NME1 Nucleoside diphosphate kinase, Felis catus

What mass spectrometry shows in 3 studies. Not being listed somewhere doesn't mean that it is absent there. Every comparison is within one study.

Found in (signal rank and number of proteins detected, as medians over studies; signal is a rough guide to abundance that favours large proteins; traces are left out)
oocytes  #260 of 3200 (1 study)
skeletal muscle  #940 of 2100 (1 study)
blood serum  #940 of 1600 (1 study)
connective tissue  #1200 of 1800 (1 study)